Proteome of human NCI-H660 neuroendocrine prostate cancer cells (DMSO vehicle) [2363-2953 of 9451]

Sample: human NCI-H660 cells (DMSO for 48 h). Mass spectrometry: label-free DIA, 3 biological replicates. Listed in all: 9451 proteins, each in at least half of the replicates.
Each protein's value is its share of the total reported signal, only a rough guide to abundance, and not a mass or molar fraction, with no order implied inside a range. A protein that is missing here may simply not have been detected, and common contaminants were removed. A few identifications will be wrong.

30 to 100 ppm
L-aminoadipate-semialdehyde dehydrogenase-phosphopantetheinyl transferase (AASDHPPT)
ATP-binding cassette sub-family B member 10, mitochondrial (ABCB10)
ATP-binding cassette sub-family C member 4 (ABCC4)
Acyl-CoA dehydrogenase family member 10 (ACAD10)
Isobutyryl-CoA dehydrogenase, mitochondrial (ACAD8)
Malonate--CoA ligase ACSF3, mitochondrial (ACSF3)
Alpha-actinin-1 (ACTN1)
Disintegrin and metalloproteinase domain-containing protein 10 (ADAM10)
Alpha-adducin (ADD1)
Adipose-secreted signaling protein (ADISSP)
Proteasomal ubiquitin receptor ADRM1 (ADRM1)
Adenylosuccinate lyase (ADSL)
Afadin (AFDN)
1-acyl-sn-glycerol-3-phosphate acyltransferase alpha (AGPAT1)
Protein ELYS (AHCTF1)
Adenylate kinase isoenzyme 6 (AK6)
A-kinase anchor protein 8 (AKAP8)
Dol-P-Man:Man(7)GlcNAc(2)-PP-Dol alpha-1,6-mannosyltransferase (ALG12)
Ankyrin-2 (ANK2)
RNA helicase aquarius (AQR)
ADP-ribosylation factor 5 (ARF5)
ADP-ribosylation factor-related protein 1 (ARFRP1)
Rho GTPase-activating protein 17 (ARHGAP17)
Rho guanine nucleotide exchange factor 16 (ARHGEF16)
Armadillo repeat-containing protein 10 (ARMC10)
Actin-related protein 2/3 complex subunit 1B (ARPC1B)
Actin-related protein 2/3 complex subunit 5 (ARPC5)
Actin-related protein 2/3 complex subunit 5-like protein (ARPC5L)
Beta-arrestin-2 (ARRB2)
Activating signal cointegrator 1 complex subunit 2 (ASCC2)
Histone chaperone ASF1B (ASF1B)
Set1/Ash2 histone methyltransferase complex subunit ASH2 (ASH2L)
Aspartyl/asparaginyl beta-hydroxylase (ASPH)
Cysteine protease ATG4A (ATG4A)
Sodium/potassium-transporting ATPase subunit alpha-3 (ATP1A3)
Sodium/potassium-transporting ATPase subunit beta-3 (ATP1B3)
Plasma membrane calcium-transporting ATPase 1 (ATP2B1)
Probable phospholipid-transporting ATPase IIA (ATP9A)
Ataxin-2-like protein (ATXN2L)
Methylglutaconyl-CoA hydratase, mitochondrial (AUH)
Late secretory pathway protein AVL9 homolog (AVL9)
BAR/IMD domain-containing adapter protein 2 (BAIAP2)
Brain acid soluble protein 1 (BASP1)
B-cell CLL/lymphoma 7 protein family member B (BCL7B)
Mitochondrial chaperone BCS1 (BCS1L)
Bone morphogenetic protein 8B (BMP8B)
BLOC-1-related complex subunit 5 (BORCS5)
3'(2'),5'-bisphosphate nucleotidase 1 (BPNT1)
Bromodomain-containing protein 1 (BRD1)
Bromodomain-containing protein 8 (BRD8)
TATA-binding protein-associated factor 172 (BTAF1)
Transcription factor BTF3 (BTF3)
BUD13 homolog (BUD13)
Protein Njmu-R1 (C17orf75)
Carbonic anhydrase-related protein (CA8)
Calcium-dependent secretion activator 1 (CADPS)
Calcium/calmodulin-dependent protein kinase type 1 (CAMK1)
Caspase recruitment domain-containing protein 19 (CARD19)
Histone-arginine methyltransferase CARM1 (CARM1)
Probable cysteine--tRNA ligase, mitochondrial (CARS2)
Caspase-3 (CASP3)
Carbonyl reductase [NADPH] 3 (CBR3)
E3 SUMO-protein ligase CBX4 (CBX4)
Chromobox protein homolog 8 (CBX8)
Coiled-coil domain-containing protein 124 (CCDC124)
G2/mitotic-specific cyclin-B1 (CCNB1)
CD151 antigen (CD151)
CD9 antigen (CD9)
Translation initiation factor eIF2 assembly protein (CDC123)
Cell division cycle protein 23 homolog (CDC23)
Parafibromin (CDC73)
Phosphatidate cytidylyltransferase 2 (CDS2)
Bile salt-activated lipase (CEL)
Cilia- and flagella-associated protein 418 (CFAP418)
CGG triplet repeat-binding protein 1 (CGGBP1)
Chromodomain-helicase-DNA-binding protein 1-like (CHD1L)
Chromogranin-A (CHGA)
Charged multivesicular body protein 2b (CHMP2B)
Chromatin target of PRMT1 protein (CHTOP)
Cytoskeleton-associated protein 2 (CKAP2)
Cyclin-dependent kinases regulatory subunit 1 (CKS1B)
Clathrin interactor 1 (CLINT1)
Protein CMSS1 (CMSS1)
CCR4-NOT transcription complex subunit 10 (CNOT10)
CCR4-NOT transcription complex subunit 6 (CNOT6)
Conserved oligomeric Golgi complex subunit 4 (COG4)
Conserved oligomeric Golgi complex subunit 5 (COG5)
Conserved oligomeric Golgi complex subunit 7 (COG7)
COP9 signalosome complex subunit 3 (COPS3)
Ubiquinone biosynthesis monooxygenase COQ6, mitochondrial (COQ6)
Ubiquinone biosynthesis protein COQ9, mitochondrial (COQ9)
Cytochrome c oxidase assembly protein COX20, mitochondrial (COX20)
Cytochrome c oxidase subunit 6C (COX6C)
Complexin-1 (CPLX1)
Cleavage and polyadenylation specificity factor subunit 1 (CPSF1)
Crk-like protein (CRKL)
Cytokine receptor-like factor 1 (CRLF1)
Crooked neck-like protein 1 (CRNKL1)
Casein kinase I isoform delta (CSNK1D)
Cysteine and glycine-rich protein 2 (CSRP2)
Cleavage stimulation factor subunit 2 tau variant (CSTF2T)
Transcriptional repressor CTCF (CTCF)
Catenin alpha-1 (CTNNA1)
Cathepsin F (CTSF)
Cathepsin Z (CTSZ)
Cullin-1 (CUL1)
Cytochrome b-245 chaperone 1 (CYBC1)
Cytoplasmic FMR1-interacting protein 2 (CYFIP2)
Lariat debranching enzyme (DBR1)
DDB1- and CUL4-associated factor 1 (DCAF1)
Deoxycytidine kinase (DCK)
Serine/threonine-protein kinase DCLK1 (DCLK1)
Deoxycytidylate deaminase (DCTD)
Dynactin subunit 3 (DCTN3)
dCTP pyrophosphatase 1 (DCTPP1)
DCN1-like protein 1 (DCUN1D1)
N(G),N(G)-dimethylarginine dimethylaminohydrolase 1 (DDAH1)
Putative hydrolase DDAH2 (DDAH2)
Probable ATP-dependent RNA helicase DDX20 (DDX20)
ATP-dependent RNA helicase DDX24 (DDX24)
Probable ATP-dependent RNA helicase DDX56 (DDX56)
DNA fragmentation factor subunit beta (DFFB)
Diacylglycerol kinase epsilon (DGKE)
Dehydrogenase/reductase SDR family member 11 (DHRS11)
Dehydrogenase/reductase SDR family member 7B (DHRS7B)
Pre-mRNA-splicing factor ATP-dependent RNA helicase DHX16 (DHX16)
Disks large homolog 1 (DLG1)
Disks large homolog 3 (DLG3)
DNA methyltransferase 1-associated protein 1 (DMAP1)
DnaJ homolog subfamily B member 11 (DNAJB11)
DnaJ homolog subfamily C member 13 (DNAJC13)
DnaJ homolog subfamily C member 2 (DNAJC2)
DNA (cytosine-5)-methyltransferase 3A (DNMT3A)
Aspartyl aminopeptidase (DNPEP)
Dedicator of cytokinesis protein 7 (DOCK7)
Dolichyldiphosphatase 1 (DOLPP1)
Zinc finger protein ubi-d4 (DPF2)
Dr1-associated corepressor (DRAP1)
tRNA-dihydrouridine(47) synthase [NAD(P)(+)]-like (DUS3L)
Dymeclin (DYM)
Cytoplasmic dynein 1 light intermediate chain 2 (DYNC1LI2)
Nondiscriminating glutamyl-tRNA synthetase EARS2, mitochondrial (EARS2)
Endothelin-converting enzyme 1 (ECE1)
Evolutionarily conserved signaling intermediate in Toll pathway, mitochondrial (ECSIT)
EGF-like repeat and discoidin I-like domain-containing protein 3 (EDIL3)
Epidermal growth factor receptor (EGFR)
EH domain-containing protein 1 (EHD1)
Translation initiation factor eIF2B subunit delta (EIF2B4)
Eukaryotic translation initiation factor 2D (EIF2D)
Zinc phosphodiesterase ELAC protein 2 (ELAC2)
Elongator complex protein 1 (ELP1)
Elongator complex protein 2 (ELP2)
ER membrane protein complex subunit 8 (EMC8)
Transcription and mRNA export factor ENY2 (ENY2)
Band 4.1-like protein 1 (EPB41L1)
Epsin-1 (EPN1)
Epidermal growth factor receptor substrate 15 (EPS15)
GTPase Era, mitochondrial (ERAL1)
General transcription and DNA repair factor IIH helicase/translocase subunit XPB (ERCC3)
Erlin-1 (ERLIN1)
Steroid hormone receptor ERR1 (ESRRA)
Exocyst complex component 1 (EXOC1)
Exocyst complex component 6 (EXOC6)
Exocyst complex component 6B (EXOC6B)
Exocyst complex component 7 (EXOC7)
Exosome complex component 10 (EXOSC10)
Exosome complex component RRP4 (EXOSC2)
Histone-lysine N-methyltransferase EZH2 (EZH2)
Coagulation factor X (F10)
Coagulation factor XIII A chain (F13A1)
Protein FAM83H (FAM83H)
Protein FAM91A1 (FAM91A1)
FERM, ARHGEF and pleckstrin domain-containing protein 1 (FARP1)
FAST kinase domain-containing protein 2, mitochondrial (FASTKD2)
Fructose-1,6-bisphosphatase 1 (FBP1)
Ferrochelatase, mitochondrial (FECH)
Mitochondrial fission 1 protein (FIS1)
FK506-binding protein 15 (FKBP15)
Peptidyl-prolyl cis-trans isomerase FKBP5 (FKBP5)
Peptidyl-prolyl cis-trans isomerase FKBP9 (FKBP9)
Fragile X messenger ribonucleoprotein 1 (FMR1)
Cyclin-G-associated kinase (GAK)
Growth arrest-specific protein 6 (GAS6)
Transcriptional repressor p66-alpha (GATAD2A)
Glutamate--cysteine ligase catalytic subunit (GCLC)
Glutamate--cysteine ligase regulatory subunit (GCLM)
Ganglioside-induced differentiation-associated protein 2 (GDAP2)
Gem-associated protein 4 (GEMIN4)
Glucose-induced degradation protein 8 homolog (GID8)
DNA replication complex GINS protein PSF3 (GINS3)
ARF GTPase-activating protein GIT1 (GIT1)
Glucocorticoid-induced transcript 1 protein (GLCCI1)
mRNA export factor GLE1 (GLE1)
Glomulin (GLMN)
Glycosyltransferase 8 domain-containing protein 1 (GLT8D1)
Glutamine synthetase (GLUL)
Cytokine-like nuclear factor N-PAC (GLYR1)
Guanine nucleotide-binding protein G(i) subunit alpha-1 (GNAI1)
Guanine nucleotide-binding protein G(I)/G(S)/G(O) subunit gamma-4 (GNG4)
Dihydroxyacetone phosphate acyltransferase (GNPAT)
Golgi phosphoprotein 3 (GOLPH3)
Glypican-4 (GPC4)
Alanine aminotransferase 2 (GPT2)
Beta-adrenergic receptor kinase 1 (GRK2)
Progranulin (GRN)
G-rich sequence factor 1 (GRSF1)
Glycogen synthase kinase-3 alpha (GSK3A)
General transcription factor IIF subunit 2 (GTF2F2)
General transcription factor 3C polypeptide 1 (GTF3C1)
HCLS1-associated protein X-1 (HAX1)
Histone deacetylase 3 (HDAC3)
Vigilin (HDLBP)
HEAT repeat-containing protein 1 (HEATR1)
E3 ubiquitin-protein ligase HECTD3 (HECTD3)
Lymphoid-specific helicase (HELLS)
Hepatocyte growth factor-regulated tyrosine kinase substrate (HGS)
High mobility group protein HMG-I/HMG-Y (HMGA1)
High mobility group nucleosome-binding domain-containing protein 3 (HMGN3)
Protein Hook homolog 1 (HOOK1)
Heparan sulfate 2-O-sulfotransferase 1 (HS2ST1)
Heat shock factor-binding protein 1 (HSBP1)
Inactive hydroxysteroid dehydrogenase-like protein 1 (HSDL1)
Hyccin (HYCC1)
Iron-sulfur cluster assembly factor IBA57, mitochondrial (IBA57)
Intraflagellar transport protein 25 homolog (IFT25)
Protein Red (IK)
Scaffold protein ILK (ILK)
Integrin-linked kinase-associated serine/threonine phosphatase 2C (ILKAP)
Inner centromere protein (INCENP)
Inositol polyphosphate 5-phosphatase K (INPP5K)
Integrator complex subunit 2 (INTS2)
Integrator complex subunit 3 (INTS3)
Integrator complex subunit 4 (INTS4)
Integrator complex subunit 5 (INTS5)
Iron-sulfur cluster assembly 1 homolog, mitochondrial (ISCA1)
Inositol 1,4,5-trisphosphate-gated calcium channel ITPR2 (ITPR2)
Histone acetyltransferase KAT7 (KAT7)
BTB/POZ domain-containing protein KCTD12 (KCTD12)
Sickle tail protein homolog (KIAA1217)
Kinesin-like protein KIF13B (KIF13B)
Mast/stem cell growth factor receptor Kit (KIT)
Kinesin light chain 4 (KLC4)
Histone-lysine N-methyltransferase 2B (KMT2B)
Kinase suppressor of Ras 1 (KSR1)
La-related protein 4B (LARP4B)
Low-density lipoprotein receptor (LDLR)
Beta-1,3-N-acetylglucosaminyltransferase lunatic fringe (LFNG)
LIM domain and actin-binding protein 1 (LIMA1)
LIM and calponin homology domains-containing protein 1 (LIMCH1)
Leucyl-cystinyl aminopeptidase (LNPEP)
Endoplasmic reticulum junction formation protein lunapark (LNPK)
Volume-regulated anion channel subunit LRRC8A (LRRC8A)
Protein LSM14 homolog A (LSM14A)
Protein LSM14 homolog B (LSM14B)
U6 snRNA-associated Sm-like protein LSm3 (LSM3)
U6 snRNA-associated Sm-like protein LSm8 (LSM8)
Luc7-like protein 3 (LUC7L3)
Dolichyl-diphosphooligosaccharide--protein glycosyltransferase subunit MAGT1 (MAGT1)
Beta-mannosidase (MANBA)
Microtubule-associated protein 4 (MAP4)
MAP7 domain-containing protein 1 (MAP7D1)
Mitogen-activated protein kinase 14 (MAPK14)
Mitogen-activated protein kinase 3 (MAPK3)
Mitogen-activated protein kinase 8 (MAPK8)
Mitogen-activated protein kinase 9 (MAPK9)
E3 ubiquitin-protein ligase MARCHF5 (MARCHF5)
Serine/threonine-protein kinase MARK2 (MARK2)
MAP/microtubule affinity-regulating kinase 3 (MARK3)
Mitochondrial antiviral-signaling protein (MAVS)
Mini-chromosome maintenance complex-binding protein (MCMBP)
Midasin (MDN1)
Methyl-CpG-binding protein 2 (MECP2)
Mediator of RNA polymerase II transcription subunit 17 (MED17)
Mediator of RNA polymerase II transcription subunit 23 (MED23)
Melanotransferrin (MELTF)
Mesoderm-specific transcript homolog protein (MEST)
Mitofusin-2 (MFN2)
Mitochondrial genome maintenance exonuclease 1 (MGME1)
Methylated-DNA--protein-cysteine methyltransferase (MGMT)
Multiple inositol polyphosphate phosphatase 1 (MINPP1)
Protein MIX23 (MIX23)
DNA mismatch repair protein Mlh1 (MLH1)
Neprilysin (MME)
MMS19 nucleotide excision repair protein homolog (MMS19)
MAGUK p55 subfamily member 2 (MPP2)
3-mercaptopyruvate sulfurtransferase (MPST)
MRG/MORF4L-binding protein (MRGBP)
Large ribosomal subunit protein bL12m (MRPL12)
Large ribosomal subunit protein uL18m (MRPL18)
Large ribosomal subunit protein uL2m (MRPL2)
Large ribosomal subunit protein bL20m (MRPL20)
Large ribosomal subunit protein bL34m (MRPL34)
Large ribosomal subunit protein uL4m (MRPL4)
Large ribosomal subunit protein mL43 (MRPL43)
Large ribosomal subunit protein mL49 (MRPL49)
Large ribosomal subunit protein mL53 (MRPL53)
Small ribosomal subunit protein uS11m (MRPS11)
Small ribosomal subunit protein mS25 (MRPS25)
Large ribosomal subunit protein mL65 (MRPS30)
Small ribosomal subunit protein mS31 (MRPS31)
Small ribosomal subunit protein mS33 (MRPS33)
Small ribosomal subunit protein uS5m (MRPS5)
NADH-ubiquinone oxidoreductase chain 1 (MT-ND1)
Translation initiation factor IF-2, mitochondrial (MTIF2)
Mucin-1 (MUC1)
Diphosphomevalonate decarboxylase (MVD)
Alpha-N-acetylgalactosaminidase (NAGA)
Alpha-N-acetylglucosaminidase (NAGLU)
Beta-soluble NSF attachment protein (NAPB)
Nicotinate phosphoribosyltransferase (NAPRT)
Condensin complex subunit 3 (NCAPG)
Condensin-2 complex subunit G2 (NCAPG2)
Condensin complex subunit 2 (NCAPH)
Kinetochore protein NDC80 homolog (NDC80)
NADH dehydrogenase [ubiquinone] 1 alpha subcomplex subunit 12 (NDUFA12)
Arginine-hydroxylase NDUFAF5, mitochondrial (NDUFAF5)
NADH dehydrogenase (ubiquinone) complex I, assembly factor 6 (NDUFAF6)
NADH dehydrogenase [ubiquinone] iron-sulfur protein 6, mitochondrial (NDUFS6)
E3 ubiquitin-protein ligase NEDD4-like (NEDD4L)
Serine/threonine-protein kinase Nek7 (NEK7)
Serine/threonine-protein kinase Nek9 (NEK9)
Nuclear envelope integral membrane protein 1 (NEMP1)
Cysteine desulfurase (NFS1)
Nuclear transcription factor Y subunit gamma (NFYC)
MKI67 FHA domain-interacting nucleolar phosphoprotein (NIFK)
Deaminated glutathione amidase (NIT1)
Notchless protein homolog 1 (NLE1)
NmrA-like family domain-containing protein 1 (NMRAL1)
Nucleolar complex protein 2 homolog (NOC2L)
Nucleolar complex protein 3 homolog (NOC3L)
Nucleolar protein 10 (NOL10)
Neuronal pentraxin-2 (NPTX2)
Nurim (NRM)
Histone-lysine N-methyltransferase NSD2 (NSD2)
5'(3')-deoxyribonucleotidase, cytosolic type (NT5C)
Cytosolic purine 5'-nucleotidase (NT5C2)
Cytosolic 5'-nucleotidase 3A (NT5C3A)
5'-nucleotidase domain-containing protein 1 (NT5DC1)
Cytosolic Fe-S cluster assembly factor NUBP2 (NUBP2)
Iron-sulfur cluster transfer protein NUBPL (NUBPL)
NudC domain-containing protein 2 (NUDCD2)
NudC domain-containing protein 3 (NUDCD3)
Uridine diphosphate glucose pyrophosphatase NUDT14 (NUDT14)
Diphosphoinositol polyphosphate phosphohydrolase 1 (NUDT3)
Nucleoporin NUP35 (NUP35)
Nucleoporin Nup37 (NUP37)
Nuclear pore complex protein Nup50 (NUP50)
Nucleolar and spindle-associated protein 1 (NUSAP1)
Opioid growth factor receptor (OGFR)
Origin recognition complex subunit 3 (ORC3)
Origin recognition complex subunit 5 (ORC5)
Oxysterol-binding protein-related protein 9 (OSBPL9)
Mitochondrial inner membrane protein OXA1L (OXA1L)
Prolyl 4-hydroxylase subunit alpha-1 (P4HA1)
Phosphofurin acidic cluster sorting protein 1 (PACS1)
Protein kinase C and casein kinase substrate in neurons protein 2 (PACSIN2)
RNA polymerase II-associated factor 1 homolog (PAF1)
p21-activated protein kinase-interacting protein 1 (PAK1IP1)
Pantothenate kinase 3 (PANK3)
Papilin (PAPLN)
Partitioning defective 3 homolog (PARD3)
Poly(A)-specific ribonuclease PARN (PARN)
Protein PAXX (PAXX)
PCI domain-containing protein 2 (PCID2)
Neuroendocrine convertase 1 (PCSK1)
Choline-phosphate cytidylyltransferase A (PCYT1A)
Protein RRP5 homolog (PDCD11)
Programmed cell death protein 2-like (PDCD2L)
GPI inositol-deacylase (PGAP1)
Lysine-specific demethylase PHF2 (PHF2)
PHD finger protein 6 (PHF6)
5-phosphohydroxy-L-lysine phospho-lyase (PHYKPL)
Phosphatidylinositol 4-kinase type 2-alpha (PI4K2A)
PRKCA-binding protein (PICK1)
Phosphatidylinositol 3-kinase catalytic subunit type 3 (PIK3C3)
Phosphatidylinositol 5-phosphate 4-kinase type-2 alpha (PIP4K2A)
Phosphatidylinositol 4-phosphate 5-kinase type-1 alpha (PIP5K1A)
Peroxisomal sarcosine oxidase (PIPOX)
Plakophilin-3 (PKP3)
Putative phospholipase B-like 2 (PLBD2)
1-phosphatidylinositol 4,5-bisphosphate phosphodiesterase gamma-1 (PLCG1)
1-phosphatidylinositol 4,5-bisphosphate phosphodiesterase eta-1 (PLCH1)
Pleckstrin-2 (PLEK2)
Perilipin-3 (PLIN3)
Multifunctional procollagen lysine hydroxylase and glycosyltransferase LH3 (PLOD3)
Pyridoxal phosphate homeostasis protein (PLPBP)
DNA polymerase alpha subunit B (POLA2)
DNA polymerase delta subunit 3 (POLD3)
DNA-directed RNA polymerase I subunit RPA34 (POLR1G)
DNA-directed RNA polymerase II subunit RPB7 (POLR2G)
DNA-directed RNA polymerase III subunit RPC6 (POLR3F)
Peptidyl-prolyl cis-trans isomerase-like 3 (PPIL3)
Serine/threonine-protein phosphatase 1 regulatory subunit 10 (PPP1R10)
Nuclear inhibitor of protein phosphatase 1 (PPP1R8)
Lysosomal thioesterase PPT2 (PPT2)
cAMP-dependent protein kinase type II-beta regulatory subunit (PRKAR2B)
Protein kinase C delta type (PRKCD)
Protein kinase C iota type (PRKCI)
Serine/threonine-protein kinase D1 (PRKD1)
Protein arginine N-methyltransferase 3 (PRMT3)
Mitochondrial ribonuclease P catalytic subunit (PRORP)
Proteasome subunit beta type-9 (PSMB9)
Proteasome assembly chaperone 1 (PSMG1)
Proteasome assembly chaperone 3 (PSMG3)
Phosphatidylserine synthase 2 (PTDSS2)
Prostaglandin reductase 3 (PTGR3)
Pumilio homolog 1 (PUM1)
Pseudouridylate synthase 7 homolog (PUS7)
Peroxisomal membrane protein 2 (PXMP2)
Sulfhydryl oxidase 1 (QSOX1)
Ras-related protein Rab-33B (RAB33B)
Ras-related protein Rab-35 (RAB35)
Ras-related protein Rab-39B (RAB39B)
Ras-related protein Rab-3A (RAB3A)
Ras-related protein Rab-8A (RAB8A)
UV excision repair protein RAD23 homolog A (RAD23A)
Ran-binding protein 6 (RANBP6)
RasGAP-activating-like protein 1 (RASAL1)
RNA-binding protein 10 (RBM10)
RNA-binding protein 15 (RBM15)
Pre-mRNA-splicing factor RBM22 (RBM22)
RNA-binding protein 28 (RBM28)
RNA-binding protein 4 (RBM4)
E3 ubiquitin-protein ligase RBX1 (RBX1)
Reticulocalbin-2 (RCN2)
Retinol dehydrogenase 13 (RDH13)
Transcription factor p65 (RELA)
RAB11-binding protein RELCH (RELCH)
2-iminobutanoate/2-iminopropanoate deaminase (RIDA)
Regulator of MON1-CCZ1 complex (RMC1)
Required for meiotic nuclear division protein 1 homolog (RMND1)
E3 ubiquitin-protein ligase RNF114 (RNF114)
E3 ubiquitin-protein ligase RING2 (RNF2)
Rho-associated protein kinase 1 (ROCK1)
Regulation of nuclear pre-mRNA domain-containing protein 2 (RPRD2)
Ribosomal RNA processing protein 1 homolog A (RRP1)
RRP15-like protein (RRP15)
Ribosomal RNA processing protein 1 homolog B (RRP1B)
Lysine-specific demethylase 9 (RSBN1)
Retrotransposon-like protein 1 (RTL1)
Reticulon-4 (RTN4)
Protein SAAL1 (SAAL1)
Deoxynucleoside triphosphate triphosphohydrolase SAMHD1 (SAMHD1)
Serine--tRNA ligase, mitochondrial (SARS2)
U4/U6.U5 tri-snRNP-associated protein 1 (SART1)
Secretory carrier-associated membrane protein 4 (SCAMP4)
Sec1 family domain-containing protein 2 (SCFD2)
Secretogranin-2 (SCG2)
Protein SDA1 homolog (SDAD1)
Signal peptidase complex catalytic subunit SEC11A (SEC11A)
Signal peptidase complex catalytic subunit SEC11C (SEC11C)
Protein SEC13 homolog (SEC13)
Protein transport protein Sec24A (SEC24A)
Thioredoxin reductase-like selenoprotein T (SELENOT)
Neuronal-specific septin-3 (SEPTIN3)
Serine incorporator 1 (SERINC1)
Histone-lysine N-methyltransferase SETDB1 (SETDB1)
Splicing factor 3A subunit 2 (SF3A2)
Splicing factor 3B subunit 5 (SF3B5)
Serine/threonine-protein kinase Sgk3 (SGK3)
Endophilin-B1 (SH3GLB1)
Shootin-1 (SHTN1)
Signal-induced proliferation-associated 1-like protein 3 (SIPA1L3)
NAD-dependent protein deacetylase sirtuin-3, mitochondrial (SIRT3)
S-phase kinase-associated protein 1 (SKP1)
Peroxisomal membrane protein PMP34 (SLC25A17)
Solute carrier family 25 member 36 (SLC25A36)
Long-chain fatty acid transport protein 2 (SLC27A2)
Proton-coupled zinc antiporter SLC30A9, mitochondrial (SLC30A9)
Sodium-coupled neutral amino acid symporter 1 (SLC38A1)
STE20-like serine/threonine-protein kinase (SLK)
SAFB-like transcription modulator (SLTM)
SWI/SNF complex subunit SMARCC1 (SMARCC1)
Small integral membrane protein 12 (SMIM12)
Spermine synthase (SMS)
Sorting nexin-27 (SNX27)
Sperm-associated antigen 5 (SPAG5)
SPATS2-like protein (SPATS2L)
Kinetochore protein Spc25 (SPC25)
Maspardin (SPG21)
Signal peptide peptidase-like 2B (SPPL2B)
Serine palmitoyltransferase 1 (SPTLC1)
S1 RNA-binding domain-containing protein 1 (SRBD1)
SRSF protein kinase 1 (SRPK1)
Serine/arginine-rich splicing factor 5 (SRSF5)
Single-stranded DNA-binding protein, mitochondrial (SSBP1)
RNA polymerase II subunit A C-terminal domain phosphatase SSU72 (SSU72)
Signal transducer and activator of transcription 3 (STAT3)
Signal transducer and activator of transcription 5B (STAT5B)
Double-stranded RNA-binding protein Staufen homolog 2 (STAU2)
Metalloreductase STEAP3 (STEAP3)
Stimulator of interferon genes protein (STING1)
Serine/threonine-protein kinase 4 (STK4)
E3 ubiquitin-protein ligase CHIP (STUB1)
SURP and G-patch domain-containing protein 2 (SUGP2)
SUN domain-containing protein 1 (SUN1)
Synapsin-1 (SYN1)
Nesprin-2 (SYNE2)
Synaptogyrin-1 (SYNGR1)
Synaptogyrin-2 (SYNGR2)
Transcription initiation factor TFIID subunit 2 (TAF2)
Antigen peptide transporter 1 (TAP1)
Protein TASOR (TASOR)
TBC1 domain family member 10B (TBC1D10B)
TBC1 domain family member 24 (TBC1D24)
Transducin beta-like protein 2 (TBL2)
Transducin beta-like protein 3 (TBL3)
Trefoil factor 3 (TFF3)
52 kDa repressor of the inhibitor of the protein kinase (THAP12)
Protein timeless homolog (TIMELESS)
Mitochondrial import inner membrane translocase subunit Tim10 B (TIMM10B)
Mitochondrial import inner membrane translocase subunit Tim23 (TIMM23)
Mitochondrial import inner membrane translocase subunit Tim8 A (TIMM8A)
Triokinase/FMN cyclase (TKFC)
Delta(14)-sterol reductase TM7SF2 (TM7SF2)
Transmembrane 9 superfamily member 1 (TM9SF1)
Transmembrane emp24 domain-containing protein 3 (TMED3)
Transmembrane emp24 domain-containing protein 4 (TMED4)
Transmembrane protein 192 (TMEM192)
Transmembrane protein 59 (TMEM59)
Mitochondrial import receptor subunit TOM7 homolog (TOMM7)
Nucleoprotein TPR (TPR)
EKC/KEOPS complex subunit TPRKB (TPRKB)
Targeting protein for Xklp2 (TPX2)
TNF receptor-associated factor 2 (TRAF2)
TNF receptor-associated factor 4 (TRAF4)
Trafficking protein particle complex subunit 4 (TRAPPC4)
Trafficking protein particle complex subunit 9 (TRAPPC9)
Tripartite motif-containing protein 26 (TRIM26)
E3 ubiquitin-protein ligase TRIM33 (TRIM33)
E3 ubiquitin-protein ligase TRIM56 (TRIM56)
Thyroid receptor-interacting protein 11 (TRIP11)
tRNA (guanine(27)-N(2))-dimethyltransferase (TRMT1L)
tRNA (adenine(58)-N(1))-methyltransferase non-catalytic subunit TRM6 (TRMT6)
tRNA 2'-phosphotransferase 1 (TRPT1)
Transformation/transcription domain-associated protein (TRRAP)
Testis-specific Y-encoded-like protein 1 (TSPYL1)
Tetratricopeptide repeat protein 1 (TTC1)
Tetratricopeptide repeat protein 39B (TTC39B)
Tubulin--tyrosine ligase-like protein 12 (TTLL12)
Terminal uridylyltransferase 4 (TUT4)
Thioredoxin domain-containing protein 12 (TXNDC12)
Peroxisomal leader peptide-processing protease (TYSND1)
UDP-N-acetylhexosamine pyrophosphorylase-like protein 1 (UAP1L1)
NEDD8-activating enzyme E1 catalytic subunit (UBA3)
Ubiquitin-conjugating enzyme E2 E1 (UBE2E1)
Ubiquitin-conjugating enzyme E2 Q1 (UBE2Q1)
Ubiquitin conjugation factor E4 B (UBE4B)
Ubiquitin-like protein 4A (UBL4A)
Ufm1-specific protease 2 (UFSP2)
Protein unc-93 homolog B1 (UNC93B1)
Ubiquitin carboxyl-terminal hydrolase 28 (USP28)
U3 small nucleolar RNA-associated protein 15 homolog (UTP15)
Small subunit processome component 20 homolog (UTP20)
Vesicle-associated membrane protein 8 (VAMP8)
Neurosecretory protein VGF (VGF)
Vacuolar protein sorting-associated protein 45 (VPS45)
Syndetin (VPS50)
von Willebrand factor A domain-containing protein 8 (VWA8)
Wings apart-like protein homolog (WAPL)
WASH complex subunit 4 (WASHC4)
Ribosome biogenesis protein WDR12 (WDR12)
WD repeat-containing protein 17 (WDR17)
WD repeat-containing protein 3 (WDR3)
WD repeat-containing protein 48 (WDR48)
tRNA (34-2'-O)-methyltransferase regulator WDR6 (WDR6)
WD repeat-containing protein 70 (WDR70)
Protein Wiz (WIZ)
Serine/threonine-protein kinase WNK1 (WNK1)
ATPase WRNIP1 (WRNIP1)
Pre-mRNA-splicing regulator WTAP (WTAP)
Pre-mRNA-splicing factor SYF1 (XAB2)
5'-3' exoribonuclease 1 (XRN1)
Y-box-binding protein 1 (YBX1)
YEATS domain-containing protein 4 (YEATS4)
Tyrosine-protein kinase Yes (YES1)
Splicing factor YJU2 (YJU2)
YTH domain-containing family protein 2 (YTHDF2)
Transcriptional repressor protein YY1 (YY1)
Zinc finger CCCH domain-containing protein 14 (ZC3H14)
Zinc finger CCCH domain-containing protein 15 (ZC3H15)
Zinc finger CCHC domain-containing protein 8 (ZCCHC8)
Palmitoyltransferase ZDHHC12 (ZDHHC12)
Zinc finger RNA-binding protein (ZFR)
Zinc finger protein 22 (ZNF22)
Zinc finger protein 512B (ZNF512B)
Protein ZNRD2 (ZNRD2)
E3 ubiquitin-protein ligase ZNRF2 (ZNRF2)
Zinc finger protein ZPR1 (ZPR1)
Zinc finger Ran-binding domain-containing protein 2 (ZRANB2)
Centromere/kinetochore protein zw10 homolog (ZW10)